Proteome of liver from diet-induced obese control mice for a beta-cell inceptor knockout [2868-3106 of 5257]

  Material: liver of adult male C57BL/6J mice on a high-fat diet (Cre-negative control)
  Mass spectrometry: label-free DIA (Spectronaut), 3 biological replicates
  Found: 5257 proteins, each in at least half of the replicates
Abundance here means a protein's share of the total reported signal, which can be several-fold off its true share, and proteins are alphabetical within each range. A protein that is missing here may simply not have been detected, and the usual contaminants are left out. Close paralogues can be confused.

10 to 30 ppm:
{"Symbol": "Abcb6", "Accession": "Q9DC29", "Name": "ATP-binding cassette sub-family B member 6"}
{"Symbol": "Abcb8", "Accession": "Q9CXJ4", "Name": "Mitochondrial potassium channel ATP-binding subunit"}
{"Symbol": "Abcc9", "Accession": "P70170", "Name": "ATP-binding cassette sub-family C member 9"}
{"Symbol": "Abhd3", "Accession": "Q91ZH7", "Name": "Phospholipase ABHD3"}
{"Symbol": "Acsl4", "Accession": "Q9QUJ7", "Name": "Long-chain-fatty-acid--CoA ligase 4"}
{"Symbol": "Actl6b", "Accession": "Q99MR0", "Name": "Actin-like protein 6B"}
{"Symbol": "Adprh", "Accession": "P54923", "Name": "ADP-ribosylhydrolase ARH1"}
{"Symbol": "Akt1s1", "Accession": "Q9D1F4", "Name": "Proline-rich AKT1 substrate 1"}
{"Symbol": "Alas2", "Accession": "P08680", "Name": "5-aminolevulinate synthase, erythroid-specific, mitochondrial"}
{"Symbol": "Aldh18a1", "Accession": "Q9Z110", "Name": "Delta-1-pyrroline-5-carboxylate synthase"}
{"Symbol": "Aldoc", "Accession": "P05063", "Name": "Fructose-bisphosphate aldolase C"}
{"Symbol": "Angptl3", "Accession": "Q9R182", "Name": "Angiopoietin-related protein 3"}
{"Symbol": "Anxa3", "Accession": "O35639", "Name": "Annexin A3"}
{"Symbol": "Aox3", "Accession": "G3X982", "Name": "Aldehyde oxidase 3"}
{"Symbol": "Ap3m1", "Accession": "Q9JKC8", "Name": "AP-3 complex subunit mu-1"}
{"Symbol": "Appl1", "Accession": "Q8K3H0", "Name": "DCC-interacting protein 13-alpha"}
{"Symbol": "Aprt", "Accession": "P08030", "Name": "Adenine phosphoribosyltransferase"}
{"Symbol": "Araf", "Accession": "E9Q0P8", "Name": "Isoform of P04627, Non-specific serine/threonine protein kinase"}
{"Symbol": "Arhgap5", "Accession": "P97393", "Name": "Rho GTPase-activating protein 5"}
{"Symbol": "Arih2", "Accession": "Q9Z1K6", "Name": "E3 ubiquitin-protein ligase ARIH2"}
{"Symbol": "Arl3", "Accession": "Q9WUL7", "Name": "ADP-ribosylation factor-like protein 3"}
{"Symbol": "Armc6", "Accession": "Q8BNU0", "Name": "Armadillo repeat-containing protein 6"}
{"Symbol": "Arnt", "Accession": "P53762", "Name": "Aryl hydrocarbon receptor nuclear translocator"}
{"Symbol": "Atp2a2", "Accession": "O55143", "Name": "Sarcoplasmic/endoplasmic reticulum calcium ATPase 2"}
{"Symbol": "Atp2b1", "Accession": "G5E829", "Name": "Plasma membrane calcium-transporting ATPase 1"}
{"Symbol": "C5", "Accession": "P06684", "Name": "Complement C5"}
{"Symbol": "C9", "Accession": "P06683", "Name": "Complement component C9"}
{"Symbol": "Caprin1", "Accession": "Q60865", "Name": "Caprin-1"}
{"Symbol": "Cbfb", "Accession": "Q08024", "Name": "Core-binding factor subunit beta"}
{"Symbol": "Cbx1", "Accession": "P83917", "Name": "Chromobox protein homolog 1"}
{"Symbol": "Ccnt1", "Accession": "Q9QWV9", "Name": "Cyclin-T1"}
{"Symbol": "Cd9", "Accession": "P40240", "Name": "CD9 antigen"}
{"Symbol": "Chd4", "Accession": "Q6PDQ2", "Name": "Chromodomain-helicase-DNA-binding protein 4"}
{"Symbol": "Clip1", "Accession": "D3Z2Z1", "Name": "Isoform of Q922J3, CAP-Gly domain-containing linker protein 1"}
{"Symbol": "Clmn", "Accession": "Q8C5W0", "Name": "Calmin"}
{"Symbol": "Clpb", "Accession": "Q60649", "Name": "Mitochondrial disaggregase"}
{"Symbol": "Cops8", "Accession": "Q8VBV7", "Name": "COP9 signalosome complex subunit 8"}
{"Symbol": "Cpn1", "Accession": "Q9JJN5", "Name": "Carboxypeptidase N catalytic chain"}
{"Symbol": "Cpne2", "Accession": "P59108", "Name": "Copine-2"}
{"Symbol": "Cpsf2", "Accession": "O35218", "Name": "Cleavage and polyadenylation specificity factor subunit 2"}
{"Symbol": "Cryzl2", "Accession": "Q3UNZ8", "Name": "Quinone oxidoreductase-like protein 2"}
{"Symbol": "Ctcf", "Accession": "Q61164", "Name": "Transcriptional repressor CTCF"}
{"Symbol": "Ctif", "Accession": "Q6PEE2", "Name": "CBP80/20-dependent translation initiation factor"}
{"Symbol": "Ctps2", "Accession": "P70303", "Name": "CTP synthase 2"}
{"Symbol": "Daam1", "Accession": "Q8BPM0", "Name": "Disheveled-associated activator of morphogenesis 1"}
{"Symbol": "Dab2ip", "Accession": "B7ZD29", "Name": "Isoform of Q3UHC7, Disabled homolog 2-interacting protein"}
{"Symbol": "Dcaf1", "Accession": "Q80TR8", "Name": "DDB1- and CUL4-associated factor 1"}
{"Symbol": "Dctn4", "Accession": "Q8CBY8", "Name": "Dynactin subunit 4"}
{"Symbol": "Dcxr", "Accession": "Q91X52", "Name": "L-xylulose reductase"}
{"Symbol": "Ddx19b", "Accession": "Q8BZY3", "Name": "RNA helicase"}
{"Symbol": "Ddx3y", "Accession": "Q62095", "Name": "ATP-dependent RNA helicase DDX3Y"}
{"Symbol": "Dennd4c", "Accession": "A6H8H2", "Name": "DENN domain-containing protein 4C"}
{"Symbol": "Dhrsx", "Accession": "Q8VBZ0", "Name": "Polyprenol dehydrogenase"}
{"Symbol": "Dis3", "Accession": "Q9CSH3", "Name": "Exosome complex exonuclease RRP44"}
{"Symbol": "Dsp", "Accession": "E9Q557", "Name": "Desmoplakin"}
{"Symbol": "Eea1", "Accession": "Q8BL66", "Name": "Early endosome antigen 1"}
{"Symbol": "Eepd1", "Accession": "Q3TGW2", "Name": "Endonuclease/exonuclease/phosphatase family domain-containing protein 1"}
{"Symbol": "Efl1", "Accession": "Q8C0D5", "Name": "Elongation factor-like GTPase 1"}
{"Symbol": "Ehmt1", "Accession": "Q5DW34", "Name": "Histone-lysine N-methyltransferase EHMT1"}
{"Symbol": "Elmo3", "Accession": "Q8BYZ7", "Name": "Engulfment and cell motility protein 3"}
{"Symbol": "Eloa", "Accession": "Q8CB77", "Name": "Elongin-A"}
{"Symbol": "Eml4", "Accession": "Q3UMY5", "Name": "Echinoderm microtubule-associated protein-like 4"}
{"Symbol": "Enoph1", "Accession": "Q8BGB7", "Name": "Enolase-phosphatase E1"}
{"Symbol": "Eogt", "Accession": "Q8BYW9", "Name": "EGF domain-specific O-linked N-acetylglucosamine transferase"}
{"Symbol": "Esyt2", "Accession": "Q3TZZ7", "Name": "Extended synaptotagmin-2"}
{"Symbol": "Exoc2", "Accession": "Q9D4H1", "Name": "Exocyst complex component 2"}
{"Symbol": "Ezr", "Accession": "P26040", "Name": "Ezrin"}
{"Symbol": "Fam120c", "Accession": "Q8C3F2", "Name": "Constitutive coactivator of PPAR-gamma-like protein 2"}
{"Symbol": "Fat1", "Accession": "A0A087WRT4", "Name": "Isoform of A0A1L1SQU7, FAT atypical cadherin 1"}
{"Symbol": "Fus", "Accession": "P56959", "Name": "RNA-binding protein FUS"}
{"Symbol": "Fxyd1", "Accession": "Q9Z239", "Name": "Phospholemman"}
{"Symbol": "Gabarap", "Accession": "Q9DCD6", "Name": "Gamma-aminobutyric acid receptor-associated protein"}
{"Symbol": "Glg1", "Accession": "Q61543", "Name": "Golgi apparatus protein 1"}
{"Symbol": "Gm2a", "Accession": "Q60648", "Name": "Ganglioside GM2 activator"}
{"Symbol": "Gnaq", "Accession": "P21279", "Name": "Guanine nucleotide-binding protein G(q) subunit alpha"}
{"Symbol": "Gtf3c3", "Accession": "Q3TMP1", "Name": "General transcription factor IIIC, polypeptide 3"}
{"Symbol": "H1-0", "Accession": "P10922", "Name": "Histone H1.0"}
{"Symbol": "H2-Q9", "Accession": "P14431", "Name": "H-2 class I histocompatibility antigen, Q9 alpha chain"}
{"Symbol": "Hdac1", "Accession": "O09106", "Name": "Histone deacetylase 1"}
{"Symbol": "Hip1r", "Accession": "Q9JKY5", "Name": "Huntingtin-interacting protein 1-related protein"}
{"Symbol": "Hook1", "Accession": "Q8BIL5", "Name": "Protein Hook homolog 1"}
{"Symbol": "Hsd17b6", "Accession": "Q9R092", "Name": "17-beta-hydroxysteroid dehydrogenase type 6"}
{"Symbol": "Htra2", "Accession": "Q9JIY5", "Name": "Serine protease HTRA2, mitochondrial"}
{"Symbol": "Htt", "Accession": "P42859", "Name": "Huntingtin"}
{"Symbol": "Iars2", "Accession": "Q8BIJ6", "Name": "Isoleucine--tRNA ligase, mitochondrial"}
{"Symbol": "Igfals", "Accession": "P70389", "Name": "Insulin-like growth factor-binding protein complex acid labile subunit"}
{"Symbol": "Ighg3", "Accession": "P03987", "Name": "Ig gamma-3 chain C region"}
{"Symbol": "Iigp1", "Accession": "Q9QZ85", "Name": "Interferon-inducible GTPase 1"}
{"Symbol": "Ilf3", "Accession": "Q9Z1X4", "Name": "Interleukin enhancer-binding factor 3"}
{"Symbol": "Irs1", "Accession": "P35569", "Name": "Insulin receptor substrate 1"}
{"Symbol": "Iscu", "Accession": "Q9D7P6", "Name": "Iron-sulfur cluster assembly enzyme ISCU"}
{"Symbol": "Ist1", "Accession": "Q9CX00", "Name": "IST1 homolog"}
{"Symbol": "Itch", "Accession": "Q8C863", "Name": "E3 ubiquitin-protein ligase Itchy"}
{"Symbol": "Itga5", "Accession": "P11688", "Name": "Integrin alpha-5"}
{"Symbol": "Itgb1", "Accession": "P09055", "Name": "Integrin beta-1"}
{"Symbol": "Jak1", "Accession": "P52332", "Name": "Tyrosine-protein kinase JAK1"}
{"Symbol": "Jpt1", "Accession": "P97825", "Name": "Jupiter microtubule associated homolog 1"}
{"Symbol": "Klkb1", "Accession": "P26262", "Name": "Plasma kallikrein"}
{"Symbol": "Kng1", "Accession": "O08677", "Name": "Kininogen-1"}
{"Symbol": "Lamb2", "Accession": "Q61292", "Name": "Laminin subunit beta-2"}
{"Symbol": "Las1l", "Accession": "A2BE28", "Name": "Ribosomal biogenesis protein LAS1L"}
{"Symbol": "Ldah", "Accession": "Q8BVA5", "Name": "Lipid droplet-associated hydrolase"}
{"Symbol": "Lmnb2", "Accession": "P21619", "Name": "Lamin-B2"}
{"Symbol": "Lrrc41", "Accession": "Q8K1C9", "Name": "Leucine-rich repeat-containing protein 41"}
{"Symbol": "Lsm12", "Accession": "Q9D0R8", "Name": "Protein LSM12"}
{"Symbol": "Ltbp3", "Accession": "Q61810", "Name": "Latent-transforming growth factor beta-binding protein 3"}
{"Symbol": "Luc7l", "Accession": "Q9CYI4", "Name": "Putative RNA-binding protein Luc7-like 1"}
{"Symbol": "Map7", "Accession": "O88735", "Name": "Ensconsin"}
{"Symbol": "Mapda", "Accession": "Q80SY6", "Name": "N6-Methyl-AMP deaminase"}
{"Symbol": "Mboat7", "Accession": "Q8CHK3", "Name": "Membrane-bound acylglycerophosphatidylinositol O-acyltransferase MBOAT7"}
{"Symbol": "Mfn2", "Accession": "Q80U63", "Name": "Mitofusin-2"}
{"Symbol": "MGI:1916405", "Accession": "Q8C5K5", "Name": "Uncharacterized protein CXorf38 homolog"}
{"Symbol": "MGI:1920717", "Accession": "Q9D9H8", "Name": "Mitochondrial protein C2orf69 homolog"}
{"Symbol": "Mmrn2", "Accession": "A6H6E2", "Name": "Multimerin-2"}
{"Symbol": "Mocs3", "Accession": "A2BDX3", "Name": "Adenylyltransferase and sulfurtransferase MOCS3"}
{"Symbol": "Mpp1", "Accession": "P70290", "Name": "55 kDa erythrocyte membrane protein"}
{"Symbol": "Mrpl22", "Accession": "Q8BU88", "Name": "Large ribosomal subunit protein uL22m"}
{"Symbol": "Mrpl4", "Accession": "Q9DCU6", "Name": "Large ribosomal subunit protein uL4m"}
{"Symbol": "Mrpl41", "Accession": "Q9CQN7", "Name": "Large ribosomal subunit protein mL41"}
{"Symbol": "Mrpl48", "Accession": "A0A140LHT6", "Name": "Isoform of Q8JZS9, Ribosomal_S10 domain-containing protein"}
{"Symbol": "Mthfs", "Accession": "Q9D110", "Name": "5-formyltetrahydrofolate cyclo-ligase"}
{"Symbol": "Mtmr9", "Accession": "Q9Z2D0", "Name": "Myotubularin-related protein 9"}
{"Symbol": "Myo18a", "Accession": "Q9JMH9", "Name": "Unconventional myosin-XVIIIa"}
{"Symbol": "Myo5a", "Accession": "Q99104", "Name": "Unconventional myosin-Va"}
{"Symbol": "Ndrg1", "Accession": "Q62433", "Name": "Protein NDRG1"}
{"Symbol": "Ndst1", "Accession": "Q3UHN9", "Name": "Bifunctional heparan sulfate N-deacetylase/N-sulfotransferase 1"}
{"Symbol": "Ndufa5", "Accession": "Q9CPP6", "Name": "NADH dehydrogenase [ubiquinone] 1 alpha subcomplex subunit 5"}
{"Symbol": "Necap2", "Accession": "Q9D1J1", "Name": "Adaptin ear-binding coat-associated protein 2"}
{"Symbol": "Neo1", "Accession": "E9QK04", "Name": "Isoform of P97798, Neogenin"}
{"Symbol": "Nhlrc2", "Accession": "Q8BZW8", "Name": "NHL repeat-containing protein 2"}
{"Symbol": "Niban1", "Accession": "Q3UW53", "Name": "Protein Niban 1"}
{"Symbol": "Nid1", "Accession": "P10493", "Name": "Nidogen-1"}
{"Symbol": "Npepps", "Accession": "Q11011", "Name": "Puromycin-sensitive aminopeptidase"}
{"Symbol": "Nsun2", "Accession": "Q1HFZ0", "Name": "RNA cytosine C(5)-methyltransferase NSUN2"}
{"Symbol": "Numb", "Accession": "Q9QZS3", "Name": "Protein numb homolog"}
{"Symbol": "Os9", "Accession": "Q8K2C7", "Name": "Protein OS-9"}
{"Symbol": "Parn", "Accession": "Q8VDG3", "Name": "Poly(A)-specific ribonuclease PARN"}
{"Symbol": "Parp3", "Accession": "Q3ULW8", "Name": "Protein mono-ADP-ribosyltransferase PARP3"}
{"Symbol": "Parvb", "Accession": "Q9ES46", "Name": "Beta-parvin"}
{"Symbol": "Pcmtd1", "Accession": "P59913", "Name": "Protein-L-isoaspartate O-methyltransferase domain-containing protein 1"}
{"Symbol": "Pex6", "Accession": "Q99LC9", "Name": "Peroxisomal ATPase PEX6"}
{"Symbol": "Pigk", "Accession": "Q9CXY9", "Name": "GPI-anchor transamidase"}
{"Symbol": "Pik3r4", "Accession": "Q8VD65", "Name": "Phosphoinositide 3-kinase regulatory subunit 4"}
{"Symbol": "Pin1", "Accession": "Q9QUR7", "Name": "Peptidyl-prolyl cis-trans isomerase NIMA-interacting 1"}
{"Symbol": "Pja1", "Accession": "O55176", "Name": "E3 ubiquitin-protein ligase Praja-1"}
{"Symbol": "Pla2g6", "Accession": "P97819", "Name": "85/88 kDa calcium-independent phospholipase A2"}
{"Symbol": "Plekha5", "Accession": "E9Q6H8", "Name": "Pleckstrin homology domain-containing, family A member 5"}
{"Symbol": "Poldip3", "Accession": "Q8BG81", "Name": "Polymerase delta-interacting protein 3"}
{"Symbol": "Ppp1r10", "Accession": "Q80W00", "Name": "Serine/threonine-protein phosphatase 1 regulatory subunit 10"}
{"Symbol": "Ppp1r12a", "Accession": "Q9DBR7", "Name": "Protein phosphatase 1 regulatory subunit 12A"}
{"Symbol": "Ppp1r8", "Accession": "Q8R3G1", "Name": "Nuclear inhibitor of protein phosphatase 1"}
{"Symbol": "Ppp2r2a", "Accession": "Q6P1F6", "Name": "Serine/threonine-protein phosphatase 2A 55 kDa regulatory subunit B alpha isoform"}
{"Symbol": "Ppp2r5e", "Accession": "Q61151", "Name": "Serine/threonine-protein phosphatase 2A 56 kDa regulatory subunit epsilon isoform"}
{"Symbol": "Ppp6r3", "Accession": "Q922D4", "Name": "Serine/threonine-protein phosphatase 6 regulatory subunit 3"}
{"Symbol": "Prepl", "Accession": "Q8C167", "Name": "Prolyl endopeptidase-like"}
{"Symbol": "Prmt1", "Accession": "Q9JIF0", "Name": "Protein arginine N-methyltransferase 1"}
{"Symbol": "Prpf40a", "Accession": "Q9R1C7", "Name": "Pre-mRNA-processing factor 40 homolog A"}
{"Symbol": "Prrc2c", "Accession": "Q3TLH4", "Name": "Protein PRRC2C"}
{"Symbol": "Ptcd2", "Accession": "Q8R3K3", "Name": "Pentatricopeptide repeat-containing protein 2, mitochondrial"}
{"Symbol": "Pus7", "Accession": "Q91VU7", "Name": "Pseudouridylate synthase 7 homolog"}
{"Symbol": "Pvr", "Accession": "Q8K094", "Name": "Poliovirus receptor"}
{"Symbol": "Rab4b", "Accession": "Q91ZR1", "Name": "Ras-related protein Rab-4B"}
{"Symbol": "Rabggta", "Accession": "Q9JHK4", "Name": "Geranylgeranyl transferase type-2 subunit alpha"}
{"Symbol": "Rbbp9", "Accession": "O88851", "Name": "Serine hydrolase RBBP9"}
{"Symbol": "Rcor1", "Accession": "Q8CFE3", "Name": "REST corepressor 1"}
{"Symbol": "Relch", "Accession": "Q148V7", "Name": "RAB11-binding protein RELCH"}
{"Symbol": "Rps6ka1", "Accession": "P18653", "Name": "Ribosomal protein S6 kinase alpha-1"}
{"Symbol": "Rps6ka3", "Accession": "P18654", "Name": "Ribosomal protein S6 kinase alpha-3"}
{"Symbol": "S1pr1", "Accession": "O08530", "Name": "Sphingosine 1-phosphate receptor 1"}
{"Symbol": "Sacs", "Accession": "Q9JLC8", "Name": "Sacsin"}
{"Symbol": "Sap30l", "Accession": "Q5SQF8", "Name": "Histone deacetylase complex subunit SAP30L"}
{"Symbol": "Sat2", "Accession": "Q6P8J2", "Name": "Thialysine N-epsilon-acetyltransferase"}
{"Symbol": "Scamp3", "Accession": "O35609", "Name": "Secretory carrier-associated membrane protein 3"}
{"Symbol": "Serpine2", "Accession": "Q07235", "Name": "Glia-derived nexin"}
{"Symbol": "Sfxn5", "Accession": "Q925N0", "Name": "Sideroflexin-5"}
{"Symbol": "Slc25a17", "Accession": "O70579", "Name": "Peroxisomal membrane protein PMP34"}
{"Symbol": "Slc25a46", "Accession": "Q9CQS4", "Name": "Mitochondrial outer membrane protein SLC25A46"}
{"Symbol": "Slc30a10", "Accession": "Q3UVU3", "Name": "Calcium/manganese antiporter SLC30A10"}
{"Symbol": "Smarca2", "Accession": "Q6DIC0", "Name": "SWI/SNF-related matrix-associated actin-dependent regulator of chromatin subfamily A member 2"}
{"Symbol": "Smarca4", "Accession": "Q3TKT4", "Name": "SWI/SNF-related matrix-associated actin-dependent regulator of chromatin subfamily A member 4"}
{"Symbol": "Smpd4", "Accession": "Q6ZPR5", "Name": "Sphingomyelin phosphodiesterase 4"}
{"Symbol": "Smyd5", "Accession": "Q3TYX3", "Name": "Protein-lysine N-trimethyltransferase SMYD5"}
{"Symbol": "Snx4", "Accession": "Q91YJ2", "Name": "Sorting nexin-4"}
{"Symbol": "Sqor", "Accession": "Q9R112", "Name": "Sulfide:quinone oxidoreductase, mitochondrial"}
{"Symbol": "Stard13", "Accession": "Q923Q2", "Name": "StAR-related lipid transfer protein 13"}
{"Symbol": "Stat3", "Accession": "P42227", "Name": "Signal transducer and activator of transcription 3"}
{"Symbol": "Stk16", "Accession": "O88697", "Name": "Serine/threonine-protein kinase 16"}
{"Symbol": "Strn3", "Accession": "Q9ERG2", "Name": "Striatin-3"}
{"Symbol": "Stx5", "Accession": "Q8K1E0", "Name": "Syntaxin-5"}
{"Symbol": "Sugt1", "Accession": "Q9CX34", "Name": "Protein SGT1 homolog"}
{"Symbol": "Sult1c2", "Accession": "Q9D939", "Name": "Sulfotransferase 1C2"}
{"Symbol": "Surf1", "Accession": "P09925", "Name": "Surfeit locus protein 1"}
{"Symbol": "Taf15", "Accession": "Q8BQ46", "Name": "TAF15 RNA polymerase II, TATA box binding protein (TBP)-associated factor"}
{"Symbol": "Taf4", "Accession": "A0A2I3BPN6", "Name": "Isoform of E9QAP7, TAFH domain-containing protein"}
{"Symbol": "Taok3", "Accession": "Q8BYC6", "Name": "Serine/threonine-protein kinase TAO3"}
{"Symbol": "Tap1", "Accession": "P21958", "Name": "Antigen peptide transporter 1"}
{"Symbol": "Tapbpl", "Accession": "Q8VD31", "Name": "Tapasin-related protein"}
{"Symbol": "Thnsl1", "Accession": "Q8BH55", "Name": "Threonine synthase-like 1"}
{"Symbol": "Thoc2", "Accession": "B1AZI6", "Name": "THO complex subunit 2"}
{"Symbol": "Thyn1", "Accession": "Q91YJ3", "Name": "Thymocyte nuclear protein 1"}
{"Symbol": "Tmem120a", "Accession": "Q8C1E7", "Name": "Transmembrane protein 120A"}
{"Symbol": "Tmem201", "Accession": "A2A8U2", "Name": "Transmembrane protein 201"}
{"Symbol": "Tmprss6", "Accession": "Q9DBI0", "Name": "Transmembrane protease serine 6"}
{"Symbol": "Tmx3", "Accession": "Q8BXZ1", "Name": "Protein disulfide-isomerase TMX3"}
{"Symbol": "Tnpo1", "Accession": "Q3TKD0", "Name": "Isoform of Q8BFY9, Importin N-terminal domain-containing protein"}
{"Symbol": "Tpd52", "Accession": "F8WHQ1", "Name": "Isoform of Q62393, Tumor protein D52"}
{"Symbol": "Tradd", "Accession": "Q3U0V2", "Name": "Tumor necrosis factor receptor type 1-associated DEATH domain protein"}
{"Symbol": "Trappc12", "Accession": "Q8K2L8", "Name": "Trafficking protein particle complex subunit 12"}
{"Symbol": "Trappc2", "Accession": "Q9CQP2", "Name": "Trafficking protein particle complex subunit 2"}
{"Symbol": "Trappc9", "Accession": "Q3U0M1", "Name": "Trafficking protein particle complex subunit 9"}
{"Symbol": "Trip11", "Accession": "E9Q512", "Name": "GRIP domain-containing protein"}
{"Symbol": "Trmt1", "Accession": "Q3TX08", "Name": "tRNA (guanine(26)-N(2))-dimethyltransferase"}
{"Symbol": "Ttc19", "Accession": "Q8CC21", "Name": "Tetratricopeptide repeat protein 19, mitochondrial"}
{"Symbol": "Tymp", "Accession": "Q99N42", "Name": "Thymidine phosphorylase"}
{"Symbol": "Tysnd1", "Accession": "Q9DBA6", "Name": "Peroxisomal leader peptide-processing protease"}
{"Symbol": "U2surp", "Accession": "Q6NV83", "Name": "U2 snRNP-associated SURP motif-containing protein"}
{"Symbol": "Uba2", "Accession": "Q9Z1F9", "Name": "SUMO-activating enzyme subunit 2"}
{"Symbol": "Ube2o", "Accession": "Q6ZPJ3", "Name": "(E3-independent) E2 ubiquitin-conjugating enzyme UBE2O"}
{"Symbol": "Ubfd1", "Accession": "Q78JW9", "Name": "Ubiquitin domain-containing protein UBFD1"}
{"Symbol": "Uchl3", "Accession": "Q9JKB1", "Name": "Ubiquitin carboxyl-terminal hydrolase isozyme L3"}
{"Symbol": "Upf2", "Accession": "A2AT37", "Name": "Regulator of nonsense transcripts 2"}
{"Symbol": "Usp4", "Accession": "P35123", "Name": "Ubiquitin carboxyl-terminal hydrolase 4"}
{"Symbol": "Uxs1", "Accession": "Q91XL3", "Name": "UDP-glucuronic acid decarboxylase 1"}
{"Symbol": "Vars2", "Accession": "Q3U2A8", "Name": "Valine--tRNA ligase, mitochondrial"}
{"Symbol": "Vps16", "Accession": "Q920Q4", "Name": "Vacuolar protein sorting-associated protein 16 homolog"}
{"Symbol": "Wapl", "Accession": "Q65Z40", "Name": "Wings apart-like protein homolog"}
{"Symbol": "Wasl", "Accession": "Q91YD9", "Name": "Actin nucleation-promoting factor WASL"}
{"Symbol": "Wdr13", "Accession": "Q91V09", "Name": "WD repeat-containing protein 13"}
{"Symbol": "Wdr26", "Accession": "E0CYH4", "Name": "Isoform of Q8C6G8, WD repeat-containing protein 26"}
{"Symbol": "Wdr43", "Accession": "Q6ZQL4", "Name": "WD repeat-containing protein 43"}
{"Symbol": "Wdr82", "Accession": "Q8BFQ4", "Name": "WD repeat-containing protein 82"}
{"Symbol": "Xrcc5", "Accession": "P27641", "Name": "X-ray repair cross-complementing protein 5"}
{"Symbol": "Yes1", "Accession": "Q04736", "Name": "Tyrosine-protein kinase Yes"}
{"Symbol": "Ythdf1", "Accession": "P59326", "Name": "YTH domain-containing family protein 1"}
{"Symbol": "Zbed5", "Accession": "B2RPU8", "Name": "DUF4371 domain-containing protein"}
{"Symbol": "Zc3h14", "Accession": "Q8BJ05", "Name": "Zinc finger CCCH domain-containing protein 14"}
{"Symbol": "Zfyve1", "Accession": "Q810J8", "Name": "Zinc finger FYVE domain-containing protein 1"}
{"Symbol": "Znf207", "Accession": "Q9JMD0", "Name": "BUB3-interacting and GLEBS motif-containing protein ZNF207"}
{"Symbol": "Znrf2", "Accession": "Q71FD5", "Name": "E3 ubiquitin-protein ligase ZNRF2"}